**Zinc finger CCCH domain-containing protein 6 (ZC3H6), Homo sapiens**

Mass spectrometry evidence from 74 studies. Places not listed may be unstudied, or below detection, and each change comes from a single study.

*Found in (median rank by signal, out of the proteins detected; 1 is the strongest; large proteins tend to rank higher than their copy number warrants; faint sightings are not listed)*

VCaP cells [#760 of 7100 (1 study)]
prostate cancer cells [#940 of 9600 (1 study)]
cerebral organoids [#1500 of 6800 (3 studies, 460 to 3000)]
iPSC-derived myoblasts [#1400 of 5700 (1 study)]
colorectal cancer organoids [#1500 of 6400 (1 study)]
MAST109 cells [#1900 of 8700 (1 study)]
pluripotent stem cell-derived neurons [#1400 of 4100 (1 study)]
KCNR cells [#2000 of 8700 (1 study)]
WM239A cells [#2000 of 7200 (1 study)]
Mast97 cells [#2200 of 8700 (1 study)]
Ewing sarcoma cells [#2100 of 7300 (1 study)]
Jurkat cells [#2300 of 7500 (3 studies, 1800 to 4300)]
SK-N-BE(2) cells [#2300 of 7600 (1 study)]
CD34+ hematopoietic stem/progenitor cells [#2400 of 7000 (1 study)]
JeKo-1 cells [#2200 of 5500 (1 study)]
mesenchymal stem cells [#2600 of 7500 (1 study)]
22Rv1 cells [#2800 of 7300 (1 study)]
ovarian tumor [#2800 of 7300 (1 study)]
A549-ACE2 cells [#2500 of 5100 (1 study)]
A549-ACE2 cells (Homo sapiens with Severe acute respiratory syndrome coronavirus 2) [#2500 of 5200 (1 study)]
RCC4 cells [#2900 of 6300 (1 study)]
A-498 cells [#3400 of 7400 (1 study)]
HCT116 cells [#3400 of 6600 (4 studies, 420 to 4800)]
HEK293T cells (Homo sapiens with Severe acute respiratory syndrome coronavirus 2) [#3200 of 5200 (1 study)]
Ramos cells [#3600 of 6600 (1 study)]
naive T cells [#3300 of 5400 (1 study)]
memory T cells [#3400 of 5500 (1 study)]
microglia [#3900 of 7200 (1 study)]
HEK293 cells [#4200 of 7600 (2 studies, 3400 to 5100)]
LS1034 cells [#4500 of 7900 (1 study)]
A549 cells [#4200 of 6700 (2 studies, 4000 to 4400)]
neurons [#3900 of 5800 (1 study)]
fibroblasts [#4200 of 6800 (1 study)]
peripheral blood mononuclear cells [#4000 of 5900 (1 study)]
A375 cells [#5000 of 9000 (1 study)]
colon organoids [#4400 of 6800 (1 study)]
embryonic stem cells [#5100 of 9000 (1 study)]
NCI-H929 cells [#5000 of 8500 (1 study)]
pancreatic islets [#4600 of 6900 (1 study)]
MD55A3 cells [#4800 of 7700 (1 study)]
TT cells [#5000 of 8100 (1 study)]
foreskin fibroblasts [#5300 of 9000 (1 study)]
valve interstitial cells [#4900 of 7600 (1 study)]
embryoid bodies [#5500 of 9000 (1 study)]
COR-L24 cells [#5400 of 8500 (1 study)]
HMy2.C1R cells [#5200 of 7700 (1 study)]
GAMG cells [#5100 of 7400 (1 study)]
MM.1S cells [#5400 of 8300 (1 study)]
MCF-7 cells [#5400 of 8300 (3 studies, 2800 to 5700)]
iPSC-derived neural cells [#5500 of 8300 (1 study)]
iPSC-derived cardiomyocytes [#6500 of 11000 (1 study)]
induced pluripotent stem cells [#6400 of 9600 (1 study)]
Merkel cell carcinoma xenograft tumor (Homo sapiens with Mus musculus) [#6900 of 11000 (1 study)]
D283 Med cells [#6600 of 9600 (1 study)]

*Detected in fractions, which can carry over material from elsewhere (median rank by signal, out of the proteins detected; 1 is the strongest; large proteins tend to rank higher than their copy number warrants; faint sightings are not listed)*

SU-DHL-5 cells, chromatin [#680 of 3400 (1 study)]
LS1034 cells, culture medium [#990 of 5700 (1 study)]

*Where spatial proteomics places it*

nucleus [NCI-H1568 cells, NCI-H1975 cells, NCI-H2009 cells, NCI-H727 cells, iNeurons]
high-density nucleosol, including ribosome [HCC827 cells, MCF7 cells, U251 cells]

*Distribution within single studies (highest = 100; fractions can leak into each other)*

bone cancer cell lines 100, autonomic ganglia cancer cell lines 93, prostate cancer cell lines 71, haematopoietic and lymphoid cancer cell lines 64, down to thyroid cancer cells 31
SUM185PE cells 100, HCC1937 cells 87, MDA-MB-468 cells 76, HCC1599 cells 57, down to HCC2157 cells 39
KARPAS-45 cells 100, Jurkat cells 62, PEER cells 55, SEM cells 55, down to 697 cells 26
K562 cells 100, NOMO-1 cells 25, MOLM-16 cells 21

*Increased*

doxycycline-induced AFG3L2 E408Q vs uninduced (DMSO) — human HEK cells with inducible His-tagged AFG3L2 — 2.3x (n=5)
doxycycline-induced SPG7 E409Q vs uninduced (DMSO) — human HEK cells with inducible His-tagged SPG7 — 2.8x (n=5)
miR-34a vs negative control siRNA — human HEK293T cells — 1.3x (n=5)
day 3 of neuronal differentiation vs undifferentiated iPSCs — human KOLF2.1J iPSCs differentiated into neurons in culture — 10x (n=5)
day 7 of neuronal differentiation vs undifferentiated iPSCs — human KOLF2.1J iPSCs differentiated into neurons in culture — 5.8x (n=5)
day 10 of neuronal differentiation vs undifferentiated iPSCs — human KOLF2.1J iPSCs differentiated into neurons in culture — 4.9x (n=5)
day 14 of neuronal differentiation vs undifferentiated iPSCs — human KOLF2.1J iPSCs differentiated into neurons in culture — 3.6x (n=5)
aortic valve stenosis vs mitral valve regurgitation — left ventricular myocardial tissue of human adults — 2x (n=17)
STARD7 shRNA knockdown vs control shRNA — human MCF7 breast cancer cells — 3.6x (n=3)
IFN-γ (48 h) vs no IFN-γ, both with negative control siRNA — human NCI-H1944 lung adenocarcinoma cells — 1.4x (n=3)
IFN-γ (48 h) vs no IFN-γ, both with PTP4A1 siRNA — human NCI-H1944 lung adenocarcinoma cells — 1.8x (n=3)
compound T (48 h) vs DMSO — human PC3 cells — 1.8x (n=3)

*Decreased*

adrenocortical tumour vs normal adrenal tissue — adrenal gland tissue from children — 1.6x (n=32)
MG132 vs DMSO in complete medium — human HEK293T cells — 1.7x (n=4)
MLN4924 vs DMSO in complete medium — human HEK293T cells — 1.9x (n=4)
MG132 vs DMSO in cysteine-free medium — human HEK293T cells — 2.2x (n=4)
MG132 (from 2 h after infection) vs no MG132, in vaccinia virus infection at 12 h — human HFFF-TERT fibroblasts — 1.4x (n=3)
RMC-7977 (168 h) vs DMSO — human PANC-1 pancreatic cancer cells — 1.8x (n=3)

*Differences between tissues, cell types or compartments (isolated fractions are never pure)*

nucleus vs cytosol, resting cells — Homo sapiens CD4+ T cells — 3.3x higher (n=3)
FOXJ1-positive vs FOXJ1-negative epithelium — laser-microdissected epithelial cells from human fallopian tube lesions and high-grade serous carcinoma — 1.6x higher (n=25)

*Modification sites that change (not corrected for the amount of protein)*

S1100 phosphorylation (P61129): 10% serum (10 min) vs untreated — human DLD-1 cells — 3.8x higher (n=4)
S1158 phosphorylation (P61129): copanlisib plus subasumstat (24 h) vs vehicle control (24 h) — human pancreatic ductal adenocarcinoma cells — 2.2x higher (n=3)
S1158 phosphorylation (P61129): 4 days vs 0 min of differentiation — human pluripotent stem cells differentiating into cerebral organoids — 2.1x higher (n=4)
S1158 phosphorylation (P61129): 8 days vs 0 min of differentiation — human pluripotent stem cells differentiating into cerebral organoids — 2.6x higher (n=4)
S190 phosphorylation (P61129): DYRK1B-SFB overexpression (doxycycline, 36 h) vs DYRK1B control line — human RPE1 epithelial cells — 1.8x lower (n=2)